Title: PTPA, Serine/threonine-protein phosphatase 2A activator in Chlorocebus sabaeus

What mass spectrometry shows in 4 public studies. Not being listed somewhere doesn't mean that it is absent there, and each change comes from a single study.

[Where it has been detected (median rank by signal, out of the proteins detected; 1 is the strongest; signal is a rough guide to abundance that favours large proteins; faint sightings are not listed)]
• COS-7 cells  #920 of 7900 (1 study)
• Vero E6 cells  #1300 of 5100 (2 studies)
• Vero E6 cells (Chlorocebus sabaeus with Severe acute respiratory syndrome coronavirus 2)  #2400 of 4400 (3 studies, 930 to 2600)